Title: Ubiquinone biosynthesis protein COQ9, mitochondrial (Coq9), Mus musculus [Q8K1Z0] (entries 1 to 185 of 371)

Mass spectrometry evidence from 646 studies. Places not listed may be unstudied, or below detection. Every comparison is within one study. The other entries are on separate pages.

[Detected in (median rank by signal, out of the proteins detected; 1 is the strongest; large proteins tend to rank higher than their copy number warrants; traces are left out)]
kidney tubules | #100 of 6100 (2 studies, 87 to 110)
heart infarct border zone | #160 of 2900 (1 study)
heart | #200 of 3400 (37 studies, middle half 170 to 260)
right ventricle | #240 of 4800 (4 studies, 140 to 420)
left ventricle | #240 of 4700 (6 studies, 150 to 420)
cardiomyocytes | #210 of 3400 (4 studies, 130 to 430)
skeletal muscle fibers | #150 of 1800 (1 study)
rectus femoris muscle | #210 of 2700 (1 study)
brown adipose tissue | #260 of 3800 (12 studies, middle half 190 to 400)
gastrocnemius muscle | #200 of 2300 (8 studies, middle half 190 to 260)
soleus muscle | #280 of 3500 (8 studies, middle half 200 to 350)
tibialis anterior muscle | #220 of 1900 (4 studies, 170 to 500)
skeletal muscle | #300 of 3000 (18 studies, middle half 240 to 390)
triceps brachii muscle | #270 of 2000 (1 study)
quadriceps muscle | #360 of 3100 (3 studies, 300 to 450)
muscle | #390 of 3500 (3 studies, 230 to 520)
extensor digitorum longus muscle | #390 of 3400 (2 studies, 340 to 430)
adipose tissue | #540 of 6500 (1 study)
muscle-tendon junction | #390 of 3400 (1 study)
heart left ventricle | #380 of 2900 (7 studies, 150 to 1300)
tendon | #440 of 3600 (1 study)
hepatocytes | #510 of 3900 (5 studies, 180 to 1200)
right atrium | #610 of 5500 (2 studies, 390 to 840)
diaphragm | #680 of 6100 (1 study)
left atrium | #660 of 5300 (2 studies, 340 to 980)
kidney | #720 of 4600 (27 studies, middle half 460 to 970)
fetal liver HSPCs | #660 of 3300 (1 study)
liver | #780 of 4500 (96 studies, middle half 570 to 960)
intestine | #920 of 6000 (4 studies, 660 to 1500)
colon epithelium (Mus musculus with Citrobacter rodentium) | #1000 of 6300 (1 study)
kidney glomerulus | #1300 of 8800 (1 study)
gastric epithelial cells | #930 of 4400 (1 study)
mini-oocytes | #1200 of 6000 (1 study)
Neuro-2a cells | #1100 of 5200 (4 studies, 610 to 1400)
astrocytes | #1300 of 6800 (2 studies, 780 to 1800)
kidney cortex | #660 of 1700 (2 studies, 480 to 840)
colon epithelial cells | #1200 of 5800 (4 studies, 740 to 3000)
colon enterocytes | #640 of 1500 (1 study)
intestinal epithelial cells | #1400 of 7300 (1 study)
dentate gyrus | #1200 of 4700 (1 study)
aorta | #910 of 2800 (4 studies, 770 to 1000)
C2C12 myotubes | #1100 of 3700 (4 studies, 520 to 1800)
pancreas | #1500 of 7400 (2 studies, 1400 to 1700)
distal colon | #1400 of 6000 (1 study)
renal proximal tubule cells | #820 of 2000 (1 study)
colon absorptive progenitor cells | #740 of 1600 (1 study)
proximal colon | #1400 of 5900 (1 study)
back skin | #1100 of 3600 (1 study)
flexor digitorum brevis muscle | #760 of 1700 (1 study)
frontal cortex | #1200 of 4200 (3 studies, 960 to 1600)
ventral tegmental area | #1100 of 3200 (1 study)
colon crypt stem cells | #750 of 1600 (1 study)
spermatocytes | #1600 of 7000 (1 study)
cerebellum | #1500 of 6000 (7 studies, 1200 to 3200)
cortex | #1200 of 4200 (3 studies, 780 to 2200)
hippocampal neurons | #1600 of 7300 (2 studies, 600 to 2700)
submandibular gland | #1200 of 3900 (1 study)
subcutaneous white adipose tissue | #1500 of 6100 (3 studies, 1400 to 1800)
hypothalamus | #1500 of 6200 (6 studies, 1200 to 2100)
epididymal white adipose tissue | #1500 of 5500 (4 studies, 800 to 2000)
gonadal adipose tissue | #1600 of 6400 (1 study)
cultured hippocampal neurons | #1300 of 4400 (1 study)
marginal zone B cells | #1400 of 4900 (1 study)
hippocampal CA pyramidal cell layer | #1200 of 3800 (1 study)
splenic marginal zone B cells | #1400 of 4900 (1 study)
hepatoma cells | #2000 of 8600 (1 study)
colon (Mus musculus with Citrobacter rodentium) | #1500 of 4700 (1 study)
hippocampus | #1400 of 4300 (39 studies, middle half 1100 to 1700)
cortical cultures | #1400 of 4200 (1 study)
stomach | #1900 of 7700 (3 studies, 1300 to 2400)
small intestine epithelium | #1400 of 4200 (2 studies, 820 to 2000)
glomerulus | #1400 of 4200 (5 studies, 550 to 2900)
striatum | #1800 of 6100 (6 studies, 1300 to 3000)
neuroblastoma tumor | #2000 of 8200 (2 studies, 1800 to 2300)
ileum | #1400 of 3800 (2 studies, 990 to 1800)
olfactory bulb | #1400 of 3600 (3 studies, 1300 to 1600)
prostate | #1300 of 3100 (2 studies, 1100 to 1400)
intestinal organoids | #1600 of 4600 (3 studies, 1200 to 2900)
cortical cultures (Mus musculus with Human alphaherpesvirus 1) | #1500 of 4100 (1 study)
cerebral cortex | #1800 of 5600 (12 studies, middle half 1500 to 2100)
cecum | #1500 of 4200 (1 study)
liver-recruited macrophages | #1600 of 4600 (1 study)
corpus callosum | #1700 of 5100 (2 studies, 390 to 3000)
gonadal white adipocytes | #2100 of 7600 (1 study)
Y1 cells | #1400 of 3400 (1 study)
pelvis | #1900 of 6100 (1 study)
thalamus | #2300 of 8800 (1 study)
peritoneal macrophages | #2000 of 6800 (1 study)
oocytes and preimplantation embryos | #1300 of 2600 (1 study)
jejunum | #1800 of 5400 (3 studies, 1200 to 2000)
ovary | #2100 of 6900 (2 studies, 2000 to 2200)
osteoclasts | #1500 of 3400 (1 study)
Purkinje cells | #1300 of 2600 (1 study)
small intestine | #2000 of 6000 (2 studies, 1900 to 2100)
testis | #2000 of 5900 (7 studies, 1800 to 2800)
reprogrammed hepatocytes | #1600 of 3800 (1 study)
thoracic aorta | #1700 of 4400 (2 studies, 420 to 3000)
dentate gyrus granule cell layer | #1600 of 3700 (1 study)
hematopoietic progenitor cells | #2100 of 6600 (1 study)
dorsal root ganglion | #2300 of 7900 (3 studies, 1800 to 2400)
lung tumor | #1700 of 4400 (1 study)
sublingual gland | #1600 of 3900 (1 study)
brain | #1900 of 5100 (39 studies, middle half 1600 to 2200)
primary neurons | #2600 of 9200 (1 study)
NCU10K cells | #1600 of 3600 (1 study)
prefrontal cortex | #2100 of 6200 (3 studies, 1800 to 2200)
forepaw | #1100 of 1800 (1 study)
kidney abscess (Mus musculus with Staphylococcus aureus) | #1200 of 2100 (1 study)
large intestine | #2300 of 7300 (1 study)
peritoneal exudate cells | #1900 of 4700 (1 study)
B16-F10 cells | #2400 of 7400 (1 study)
circle of Willis | #1800 of 4000 (1 study)
subcutaneous adipose tissue | #2200 of 6200 (2 studies, 790 to 3700)
immortalized bone marrow-derived macrophages | #2200 of 5700 (2 studies, 1800 to 2500)
forearm bone | #2300 of 6400 (1 study)
forebrain | #2000 of 4700 (2 studies, 1200 to 2800)
round spermatids | #2300 of 6100 (2 studies, 1900 to 2700)
full-grown oocytes | #1800 of 3800 (2 studies, 1400 to 2200)
spinal cord stem cell cultures | #2100 of 4900 (1 study)
femur | #2400 of 6200 (1 study)
GT1-7 cells | #1800 of 3700 (1 study)
KP-1 cells | #1800 of 3600 (1 study)
spinal cord | #1800 of 3500 (3 studies, 1200 to 2200)
KPK cells | #1800 of 3700 (1 study)
splenic red pulp macrophages | #2400 of 6400 (1 study)
brain endothelial cells | #2000 of 4300 (5 studies, 1300 to 2200)
spinal cord neural stem cells | #2200 of 5400 (1 study)
sciatic nerve | #2500 of 6700 (4 studies, 2000 to 3100)
BV-2 cells | #2400 of 6200 (3 studies, 1800 to 4100)
pancreatic islets | #2300 of 5700 (4 studies, 1700 to 2700)
colon | #1900 of 3700 (10 studies, middle half 1400 to 2100)
nucleus accumbens | #2300 of 5400 (1 study)
motor cortex | #1400 of 2100 (1 study)
lung | #2400 of 6000 (14 studies, middle half 1900 to 2900)
urine | #1400 of 2000 (1 study)
RAW264.7 cells | #2200 of 5100 (4 studies, 1400 to 2600)
cortical neurons | #2400 of 5800 (6 studies, 1800 to 2700)
spermatogonia | #2700 of 7300 (1 study)
bone marrow | #2500 of 6200 (3 studies, 1100 to 4200)
spleen | #2600 of 6400 (10 studies, middle half 2200 to 3400)
RAW264.7 cells (Mus musculus with Streptococcus suis) | #1700 of 2800 (1 study)
preCFU-E bone marrow progenitors | #2200 of 4400 (1 study)
medial prefrontal cortex | #1600 of 2400 (1 study)
IMG microglial cells | #2900 of 7700 (2 studies, 1900 to 3800)
primary myoblasts | #2300 of 5000 (2 studies, 1700 to 3000)
alveolar type 2 cells | #2000 of 3700 (1 study)
cerebral microvessels | #1600 of 2300 (1 study)
reticulocytes | #1700 of 2700 (1 study)
MutuDC cells | #2700 of 6400 (1 study)
sperm | #2200 of 4200 (3 studies, 1400 to 2800)
LM3 cells | #2600 of 5800 (1 study)
microglia | #2700 of 6100 (8 studies, middle half 2100 to 3200)
C2C12 cells | #2700 of 6100 (2 studies, 2200 to 3100)
blood basophils | #2100 of 3700 (1 study)
CD4+ T cells | #2900 of 7100 (7 studies, 1700 to 4800)
fibroblasts | #2700 of 6400 (2 studies, 2700 to 2800)
retina | #2700 of 6100 (2 studies)
inhibitory forebrain neurons | #2100 of 3800 (1 study)
activated B cells | #3100 of 7800 (2 studies, 2800 to 3400)
3T3-L1 adipocytes | #1900 of 3000 (1 study)
visceral adipose tissue | #2800 of 6300 (2 studies, 2200 to 3400)
NSC-34 cells | #2800 of 6300 (1 study)
thymus | #3200 of 7800 (3 studies, 1400 to 4100)
blastocyst | #2400 of 4400 (3 studies, 2100 to 2500)
cardiac outflow tract | #2900 of 6200 (1 study)
B16 cells | #2700 of 5600 (1 study)
morula | #2400 of 4300 (2 studies, 2000 to 2800)
blood progenitor cells | #3300 of 8300 (1 study)
MH22a cells | #2900 of 6300 (1 study)
Ba/F3 cells | #2700 of 5300 (2 studies, 2600 to 2800)
LLC cells | #2700 of 5500 (1 study)
pancreatic cancer cells | #3100 of 7100 (1 study)
neural stem cells | #3000 of 6500 (2 studies, 1600 to 4300)
bone marrow-derived dendritic cells | #2100 of 3200 (1 study)
peritoneal mast cells | #2500 of 4700 (1 study)
preMegE bone marrow progenitors | #2400 of 4200 (1 study)
T cells | #3100 of 6800 (2 studies, 2700 to 3600)
paw skin | #3200 of 6900 (2 studies, 3100 to 3300)
embryonic stem cells | #3000 of 5900 (12 studies, middle half 2700 to 3600)
pancreatic epithelial cells | #2900 of 5400 (1 study)
B cells | #3100 of 6000 (1 study)
BMA3.1A7 cells | #3000 of 5500 (1 study)
preosteoclasts | #3000 of 5600 (1 study)
pluripotent stem cells | #3400 of 7000 (1 study)
CD8+ T cells | #3300 of 6800 (10 studies, middle half 2800 to 3800)